**CG5177, Trehalose 6-phosphate phosphatase in Drosophila melanogaster [Q9VM18]**

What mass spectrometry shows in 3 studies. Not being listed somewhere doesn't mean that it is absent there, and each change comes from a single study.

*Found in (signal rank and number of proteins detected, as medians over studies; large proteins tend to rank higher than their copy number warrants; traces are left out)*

* female reproductive tract; no. 150 of 1700 (1 study)
* whole body; no. 240 of 3100 (1 study)
* midgut; no. 290 of 1400 (1 study)
* male accessory gland; no. 690 of 1500 (1 study)